**CpFTSY knockout versus wild-type Phaeodactylum tricornutum under medium light (rows 1–178 of 356)**

CpFTSY is the receptor for the chloroplast signal recognition particle, which in plants helps insert light-harvesting proteins and chloroplast-encoded photosystem subunits into the thylakoid membranes. Here the CpFTSY gene was disrupted by CRISPR/Cas9 in the diatom Phaeodactylum tricornutum, and two independently derived knockout lines were compared with wild-type cells, all acclimated to medium light (about 200 µmol photons m⁻² s⁻¹). Unlike in plants and green algae, loss of CpFTSY did not impair insertion of light-harvesting proteins in this diatom. It did reduce the chloroplast-encoded photosystem I subunit PsaC, pointing to a role in co-translational insertion.

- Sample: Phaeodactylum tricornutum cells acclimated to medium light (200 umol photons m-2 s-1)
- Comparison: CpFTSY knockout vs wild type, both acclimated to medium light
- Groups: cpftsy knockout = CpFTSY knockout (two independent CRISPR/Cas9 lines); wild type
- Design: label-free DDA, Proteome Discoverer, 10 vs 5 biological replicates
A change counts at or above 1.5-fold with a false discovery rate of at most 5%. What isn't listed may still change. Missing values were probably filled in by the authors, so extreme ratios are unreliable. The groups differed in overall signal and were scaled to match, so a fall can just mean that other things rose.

Of 2437 proteins compared, 212 were higher and 144 lower in “cpftsy knockout” than in “wild type”.

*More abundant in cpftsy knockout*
Phatr2_54656 (submitted name: HSP20) [B5Y3Y4]: 35-fold, 10/10 agree; Phatr2_46448 (SHSP domain-containing protein) [B7G195]: 21-fold, 10/10 agree; Phatr2_45040 (Uncharacterized protein) [B7FW98]: 13-fold, 10/10 agree; PHATRDRAFT_bd1743 (Bicarbonate transporter-like transmembrane domain-containing protein) [B7S4D4]: 12-fold, 10/10 agree; Phatr2_50588 (Uncharacterized protein) [B7GEL1]: 8.5-fold, 10/10 agree; Phatr2_45053 (DUF2267 domain-containing protein) [B7FWB4]: 6.9-fold, 10/10 agree; Phatr2_15224 (J domain-containing protein) [B7G7X9]: 6.6-fold, 9/10 agree; Phatr2_30648 (submitted name: Protein fucoxanthin chlorophyll a/c protein) [B7GBK7]: 6.2-fold, 10/10 agree.
Phatr2_18345 (Carboxyvinyl-carboxyphosphonate phosphorylmutase) [B7FT60]: 6.2-fold, 10/10 agree; Phatr2_48195 (Uncharacterized protein) [B7G6B0]: 6.1-fold, 10/10 agree; Phatr2_49286 (Uncharacterized protein) [B7GA37]: 5.5-fold, 10/10 agree; Phatr2_35158 (submitted name: Heat shock protein Hsp20) [B7FXQ8]: 5.3-fold, 10/10 agree; Phatr2_17228 (5'-3' exonuclease domain-containing protein) [B7FRK5]: 4.8-fold, 10/10 agree; Phatr2_50120 (Uncharacterized protein) [B7GD09]: 4.4-fold, 10/10 agree; Phatr2_48375 (VWFA domain-containing protein) [B7G6X2]: 4.3-fold, 10/10 agree; Phatr2_25217 (ABC transporter domain-containing protein) [B7FS33]: 4.2-fold, 8/10 agree.
Phatr2_50589 (Uncharacterized protein) [B7GEL2]: 3.7-fold, 10/10 agree; Phatr2_20677 (Uncharacterized protein) [B7G0Q2]: 3.6-fold, 9/10 agree; Phatr2_43261 (submitted name: Protein fucoxanthin chlorophyll a/c protein) [B7FR60]: 3.3-fold, 10/10 agree; Phatr2_50480 (Uncharacterized protein) [B7GE85]: 3.3-fold, 10/10 agree; Phatr2_48233 (Protein-S-isoprenylcysteine O-methyltransferase) [B7G6F8]: 3.1-fold, 10/10 agree; Phatr2_16786 (Heat shock protein 90) [B7GDN1]: 3.1-fold, 10/10 agree; Phatr2_49158 (Thioredoxin domain-containing protein) [B7G9P2]: 3.1-fold, 10/10 agree; Phatr2_51280 (Signal peptidase I) [B7GDX7]: 3.1-fold, 10/10 agree.
Phatr2_31433 (ABC transporter domain-containing protein) [B7FRB6]: 3-fold, 10/10 agree; Phatr2_41518 (Methyltransferase FkbM domain-containing protein) [B7GEF5]: 3-fold, 10/10 agree; dnaK (Chaperone protein dnaK) [A0T0H7]: 2.9-fold, 10/10 agree; Phatr2_46676 (MJ1316 RNA cyclic group end recognition domain-containing protein) [B5Y3F1]: 2.8-fold, 10/10 agree; Phatr2_3639 (submitted name: Myo-inositol 2-dehydrogenase putative) [B5Y3B2]: 2.8-fold, 10/10 agree; Phatr2_25856 (Clp R domain-containing protein) [B5Y5I5]: 2.8-fold, 10/10 agree; Phatr2_1484 (ABC1 atypical kinase-like domain-containing protein) [B7G6K1]: 2.7-fold, 10/10 agree; Phatr2_22404 (Pyruvate kinase) [B7G6Z9]: 2.7-fold, 10/10 agree.
Phatr2_32531 (Translation elongation factor EF1B beta/delta subunit guanine nucleotide exchange domain-containing protein) [B7FRX3]: 2.7-fold, 10/10 agree; Phatr2_44863 (Polyribonucleotide nucleotidyltransferase) [B7FVX4]: 2.7-fold, 10/10 agree; Phatr2_11883 (Uncharacterized protein) [B7FWZ2]: 2.7-fold, 10/10 agree; Phatr2_49726 (ABC transporter domain-containing protein) [B7GBP5]: 2.7-fold, 10/10 agree; Phatr2_29887 (Nicotinate phosphoribosyltransferase) [B7G8I3]: 2.7-fold, 10/10 agree; Phatr2_49634 (Calmodulin) [B7GBA5]: 2.6-fold, 10/10 agree; Phatr2_45887 (LrgB-like protein) [B7FZ18]: 2.6-fold, 10/10 agree; Phatr2_33523 (Large ribosomal subunit protein bL21m) [B5Y5I6]: 2.6-fold, 10/10 agree.
Phatr2_15089 (submitted name: Thioredoxin h) [B7G7L6]: 2.6-fold, 10/10 agree; Phatr2_54285 (Cation-transporting ATPase) [B7FUU6]: 2.6-fold, 10/10 agree; Phatr2_15968 (Xanthine dehydrogenase) [B7GAV1]: 2.6-fold, 10/10 agree; Phatr2_45239 (Glutamate dehydrogenase) [B7FWY4]: 2.6-fold, 10/10 agree; Phatr2_2808 (protein disulfide-isomerase) [B7FW63]: 2.5-fold, 10/10 agree; Phatr2_49723 (Ubiquitin-like domain-containing protein) [B7GBP2]: 2.5-fold, 10/10 agree; Phatr2_44908 (Uncharacterized protein) [B7FW30]: 2.5-fold, 10/10 agree; PHATRDRAFT_18202 (Lon protease homolog, mitochondrial) [B7FSL4]: 2.5-fold, 10/10 agree.
Phatr2_50500 (NAD-dependent epimerase/dehydratase domain-containing protein) [B7GEA6]: 2.5-fold, 10/10 agree; Phatr2_16827 (ABC1 atypical kinase-like domain-containing protein) [B7GDV8]: 2.5-fold, 10/10 agree; Phatr2_44879 (Nucleotide exchange factor SIL1) [B7FVZ2]: 2.5-fold, 10/10 agree; Phatr2_43657 (Membrane insertase YidC/Oxa/ALB C-terminal domain-containing protein) [B7FT10]: 2.4-fold, 10/10 agree; Phatr2_36769 (Uncharacterized protein) [B5Y3M5]: 2.4-fold, 10/10 agree; Phatr2_18533 (Signal peptidase complex subunit 3) [B5Y4T0]: 2.4-fold, 10/10 agree; Phatr2_49985 (Amino acid transporter transmembrane domain-containing protein) [B7GCI6]: 2.4-fold, 10/10 agree; Phatr3_EG02565 (Uncharacterized protein) [B7GAU8]: 2.4-fold, 10/10 agree.
Phatr2_38299 (Uncharacterized protein) [B7G5H8]: 2.4-fold, 10/10 agree; Phatr2_43106 (Thioredoxin domain-containing protein) [B7FQM8]: 2.4-fold, 10/10 agree; Phatr2_9634 (ABC1 atypical kinase-like domain-containing protein) [B7FQ26]: 2.4-fold, 9/10 agree; Phatr2_49215 (VWFA domain-containing protein) [B7G9V1]: 2.3-fold, 10/10 agree; Phatr2_12379 (Uncharacterized protein) [B7FYY0]: 2.3-fold, 10/10 agree; PHATRDRAFT_bd1764 (SET domain-containing protein) [B7S4G9]: 2.3-fold, 10/10 agree; Phatr2_14096 (Thioredoxin domain-containing protein) [B7G3E3]: 2.3-fold, 10/10 agree; Phatr2_22819 (Uncharacterized protein) [B7G8P1]: 2.3-fold, 10/10 agree.
Phatr2_32803 (AAA+ ATPase domain-containing protein) [B7FSN9]: 2.3-fold, 10/10 agree; Phatr2_9200 (Protein kinase domain-containing protein) [B7FP88]: 2.3-fold, 9/10 agree; Phatr2_48723 (Peptidase M50 domain-containing protein) [B7G855]: 2.3-fold, 10/10 agree; Phatr2_45764 (Histone acetyltransferase) [B7FZQ7]: 2.3-fold, 9/10 agree; Phatr2_14770 (Thioredoxin domain-containing protein) [B7G6J9]: 2.3-fold, 10/10 agree; Phatr2_47954 (Mitochondrial carrier protein) [B7G5H6]: 2.2-fold, 10/10 agree; Phatr2_41038 (Uncharacterized protein) [B7GD45]: 2.2-fold, 10/10 agree; Phatr2_47811 (Uncharacterized protein) [B7G500]: 2.2-fold, 10/10 agree.
Phatr2_46303 (Uncharacterized protein) [B7G0S2]: 2.2-fold, 10/10 agree; Phatr2_34902 (Methyltransferase) [B7FX09]: 2.2-fold, 10/10 agree; Phatr2_12121 (ABC1 atypical kinase-like domain-containing protein) [B7FY63]: 2.2-fold, 10/10 agree; Phatr2_45935 (Uncharacterized protein) [B7FZ76]: 2.2-fold, 10/10 agree; Phatr2_31367 (Uncharacterized protein) [B7GEN5]: 2.2-fold, 10/10 agree; Phatr2_36801 (EXPERA domain-containing protein) [B5Y3Q2]: 2.2-fold, 10/10 agree; Phatr2_27039 (J domain-containing protein) [B7FXR6]: 2.2-fold, 10/10 agree; Phatr2_49533 (ADP,ATP carrier protein) [B7GAX8]: 2.2-fold, 10/10 agree.
Phatr2_45443 (Carbonic anhydrase) [B7FXP8]: 2.1-fold, 10/10 agree; Phatr2_48524 (Thylakoid membrane protein) [B7G7J9]: 2.1-fold, 10/10 agree; Phatr2_8821 (ABC transporter) [B7FQN8]: 2.1-fold, 10/10 agree; Phatr2_18064 (Enoyl-CoA delta isomerase 1, mitochondrial) [B7FRZ1]: 2.1-fold, 10/10 agree; PHATRDRAFT_bd1689 (1-deoxy-D-xylulose-5-phosphate synthase) [B7S452]: 2.1-fold, 9/10 agree; Phatr2_51230 (submitted name: Protein fucoxanthin chlorophyll a/c protein) [B7GBK6]: 2.1-fold, 10/10 agree; Phatr2_48087 (Uncharacterized protein) [B7G5Y0]: 2.1-fold, 10/10 agree; Phatr2_41850 (AAA+ ATPase domain-containing protein) [B7FUQ8]: 2.1-fold, 10/10 agree.
Phatr3_J49962 (Uncharacterized protein) [B7GCG2]: 2.1-fold, 10/10 agree.

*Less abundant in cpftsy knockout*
Phatr2_45251 (TRUD domain-containing protein) [B7FX01]: 13-fold, 9/10 agree; Phatr2_54319 (Peptidase S1 domain-containing protein) [B7FW25]: 9.4-fold, 10/10 agree; PHATRDRAFT_bd1677 (Bicarbonate transporter-like transmembrane domain-containing protein) [B7S436]: 7.3-fold, 10/10 agree; Phatr2_45068 (Uncharacterized protein) [B7FWD0]: 6.2-fold, 10/10 agree; psaC (Photosystem I iron-sulfur center) [A0T0L2]: 4.1-fold, 10/10 agree; Phatr2_54465 (submitted name: Iron starvation induced protein) [B7FYL2]: 3.5-fold, 10/10 agree; Phatr2_49719 (Coiled-coil domain-containing protein 86) [B7GBN6]: 3.3-fold, 10/10 agree; Phatr2_42846 (Uncharacterized protein) [B7FPS0]: 3.2-fold, 10/10 agree; Phatr2_46897 (TCTP domain-containing protein) [B5Y447]: 3.2-fold, 9/10 agree; Phatr2_18859 (60S ribosomal protein L36) [B7FTL3]: 3.1-fold, 10/10 agree; Phatr3_J7646 (Deoxyuridine 5'-triphosphate nucleotidohydrolase) [B5Y572]: 3-fold, 10/10 agree; rpl33 (Large ribosomal subunit protein bL33c) [A0T0D5]: 3-fold, 10/10 agree; Phatr2_49957 (Uncharacterized protein) [B7GCF7]: 3-fold, 10/10 agree; Phatr3_EG02664 (t-SNARE coiled-coil homology domain-containing protein) [B7FZ14]: 2.9-fold, 9/10 agree; Phatr2_31599 (submitted name: Succinate semialdehyde dehydrogenase) [B7FNT8]: 2.9-fold, 10/10 agree; Phatr2_47803 (Uncharacterized protein) [B7G4Y6]: 2.9-fold, 10/10 agree; Phatr2_41210 (Pre-mRNA-splicing factor SYF2) [B7GDL3]: 2.8-fold, 10/10 agree; Phatr2_55004 (submitted name: Glucoamylase) [B7G9L6]: 2.8-fold, 10/10 agree; Phatr2_49026 (Glycosyltransferase 2-like domain-containing protein) [B7G987]: 2.8-fold, 10/10 agree; Phatr2_8269 (RRM domain-containing protein) [B7FX33]: 2.8-fold, 9/10 agree; Phatr2_43939 (Uncharacterized protein) [B5Y4U4]: 2.7-fold, 10/10 agree; Phatr2_46029 (FH2 domain-containing protein) [B7FZT7]: 2.7-fold, 10/10 agree; Phatr2_34933 (Peptidyl-prolyl cis-trans isomerase) [B7FX39]: 2.7-fold, 10/10 agree; Phatr2_12144 (Ribosome assembly factor mrt4) [B7FY03]: 2.6-fold, 10/10 agree; Phatr2_50520 (Regulator of chromosome condensation) [B7GED0]: 2.6-fold, 9/10 agree; Phatr2_43676 (Uncharacterized protein) [B7FT31]: 2.6-fold, 10/10 agree; Phatr2_17954 (Eukaryotic translation initiation factor 5A) [B7FR46]: 2.6-fold, 10/10 agree; Phatr2_50130 (Matrin-type domain-containing protein) [B7GD23]: 2.6-fold, 10/10 agree; Phatr2_47544 (PDZ domain-containing protein) [B7G416]: 2.6-fold, 9/10 agree; PHATRDRAFT_bd1186 (submitted name: 2-phosphoglycolate phosphatase) [B7S3Q2]: 2.5-fold, 10/10 agree.
Phatr2_43251 (ADP-ribosylation factor) [B7FR50]: 2.5-fold, 10/10 agree; Phatr2_8802 (30S ribosomal protein S21) [B7FQC3]: 2.5-fold, 10/10 agree; Phatr2_21073 (40S ribosomal protein S25) [B5Y3P7]: 2.5-fold, 10/10 agree; Phatr2_46020 (Histone H2A) [B7FZS7]: 2.5-fold, 10/10 agree; Phatr2_44485 (Uncharacterized protein) [B7FUA1]: 2.5-fold, 9/10 agree; Phatr2_38705 (PDZ domain-containing protein) [B7G6L8]: 2.4-fold, 10/10 agree; PHATRDRAFT_bd521 (Aminomethyltransferase) [B7S451]: 2.4-fold, 10/10 agree; Phatr2_46994 (U3 small nucleolar ribonucleoprotein protein MPP10) [B7G232]: 2.4-fold, 10/10 agree; rpl24 (Large ribosomal subunit protein uL24c) [A0T0J0]: 2.4-fold, 10/10 agree; Phatr2_43489 (Helicase-associated domain-containing protein) [B7FSE1]: 2.3-fold, 10/10 agree; Phatr2_5467 (Importin subunit alpha) [B7G6K5]: 2.3-fold, 10/10 agree; Phatr2_18228 (Triosephosphate isomerase) [B7FSQ0]: 2.3-fold, 10/10 agree; Phatr2_42548 (Uncharacterized protein) [B7FRP1]: 2.2-fold, 10/10 agree; Phatr2_43817 (Uncharacterized protein) [B5Y4F0]: 2.2-fold, 10/10 agree; Phatr2_13174 (submitted name: L-ascorbate peroxidase) [B7G1J9]: 2.2-fold, 10/10 agree; Phatr2_16787 (PUA domain-containing protein) [B7GDR8]: 2.2-fold, 10/10 agree; Phatr2_8976 (Eukaryotic translation initiation factor 4C) [B7FP79]: 2.2-fold, 10/10 agree; Phatr2_50738 (Triosephosphate isomerase) [B7FT67]: 2.2-fold, 10/10 agree; Phatr2_28585 (Branched-chain-amino-acid aminotransferase) [B7G3Q9]: 2.2-fold, 10/10 agree; Phatr2_48316 (Ribosome recycling factor domain-containing protein) [B7G6Q3]: 2.2-fold, 10/10 agree; Phatr2_10769 (40S ribosomal protein S30) [B7FUK5]: 2.1-fold, 10/10 agree; Phatr2_42458 (submitted name: Phosphoserine transaminase) [B7FRD6]: 2.1-fold, 10/10 agree; Phatr2_36913 (Semialdehyde dehydrogenase NAD-binding domain-containing protein) [B5Y408]: 2.1-fold, 10/10 agree; Phatr2_47818 (Protein ENHANCED DISEASE RESISTANCE 2 C-terminal domain-containing protein) [B7G510]: 2.1-fold, 10/10 agree; Phatr2_49151 (NmrA-like domain-containing protein) [B7G9N5]: 2-fold, 10/10 agree; YP_874390.1 (Mg-protoporphyrin IX chelatase) [A0T0B5]: 2-fold, 10/10 agree; Phatr2_35154 (Uncharacterized protein) [B7FXQ4]: 2-fold, 9/10 agree; Phatr2_44510 (Gfo/Idh/MocA-like oxidoreductase N-terminal domain-containing protein) [B7FUC9]: 2-fold, 9/10 agree; Phatr2_10782 (RNA helicase) [B7FUP8]: 2-fold, 10/10 agree; Phatr2_11032 (KOW domain-containing protein) [B7FTH9]: 2-fold, 10/10 agree.
Phatr2_46837 (Nucleolar protein 14) [B5Y3X7]: 2-fold, 10/10 agree; Phatr2_19314 (40S ribosomal protein S17) [B7FVN4]: 2-fold, 9/10 agree; Phatr2_50476 (Glutathione peroxidase) [B7GE81]: 2-fold, 10/10 agree; Phatr2_50259 (60S ribosomal protein L23) [B7GDH3]: 1.9-fold, 10/10 agree; Phatr2_55126 (Pyrophosphate--fructose 6-phosphate 1-phosphotransferase) [B7GCG9]: 1.9-fold, 10/10 agree; Phatr2_36743 (Ribonucloprotein) [B5Y3J9]: 1.9-fold, 10/10 agree; Phatr2_13791 (Transcriptional regulatory protein) [B7G276]: 1.9-fold, 10/10 agree; Phatr2_54222 (submitted name: Ornithine cyclodeaminase) [B7FTP5]: 1.9-fold, 10/10 agree; Phatr2_47737 (RRM domain-containing protein) [B7G4Q6]: 1.9-fold, 9/10 agree; Phatr2_49153 (Thioredoxin domain-containing protein) [B7G9N6]: 1.9-fold, 10/10 agree; Phatr2_24161 (Prolyl endopeptidase) [B7GEE0]: 1.9-fold, 10/10 agree; Phatr2_28882 (Phosphomannomutase) [B7G492]: 1.9-fold, 10/10 agree; Phatr2_54086 (ATP synthase subunit beta) [B7FS46]: 1.9-fold, 10/10 agree; Phatr2_7018 (Coatomer subunit zeta) [B7G7H3]: 1.9-fold, 10/10 agree; YP_874394.1 (submitted name: Photosystem I ferredoxin-binding protein) [A0T0B9]: 1.9-fold, 10/10 agree; Phatr2_49202 (Uncharacterized protein) [B7G9T6]: 1.9-fold, 10/10 agree; Phatr2_19152 (Large ribosomal subunit protein eL24-related N-terminal domain-containing protein) [B7FUP5]: 1.9-fold, 10/10 agree; Phatr2_45356 (RRM domain-containing protein) [B7FXE3]: 1.9-fold, 9/10 agree; Phatr2_33839 (Phosphoglycerate mutase) [B7FU06]: 1.9-fold, 10/10 agree; Phatr3_J41287 (Hyaluronan/mRNA-binding protein domain-containing protein) [B7GBL5]: 1.9-fold, 10/10 agree; Phatr2_29658 (cytochrome-b5 reductase) [B7G7M5]: 1.8-fold, 10/10 agree; PHATRDRAFT_54710 (Protein arginine N-methyltransferase domain-containing protein) [B7G3R9]: 1.8-fold, 10/10 agree; petD (Cytochrome b6-f complex subunit 4) [A0T0B7]: 1.8-fold, 10/10 agree; Phatr2_42015 (Succinate--CoA ligase) [B7G0K7]: 1.8-fold, 9/10 agree; Phatr2_48704 (Methyltransferase domain-containing protein) [B7G7F7]: 1.8-fold, 10/10 agree; Phatr2_23924 (Glucose-6-phosphate isomerase) [B7GDK9]: 1.8-fold, 10/10 agree; rpl11 (Large ribosomal subunit protein uL11c) [A0T0C2]: 1.8-fold, 10/10 agree; Phatr2_42818 (Uncharacterized protein) [B7FPN6]: 1.8-fold, 9/10 agree; Phatr2_44586 (HSF-type DNA-binding domain-containing protein) [B7FUK9]: 1.8-fold, 10/10 agree.

Small heat shock proteins (HSP20 family), HSP90, a chloroplast DnaK chaperone, a J-domain protein and an Oxa/ALB-family membrane insertase rise in the mutants, which is consistent with compensation for impaired thylakoid protein insertion. The chloroplast-encoded photosystem I iron-sulfur subunit PsaC falls about fourfold, and two fucoxanthin chlorophyll a/c-binding proteins rise instead of falling. The knockout lines carry randomly integrated CRISPR vector DNA at different sites, so single-line artefacts cannot be ruled out entirely, although both lines were pooled here.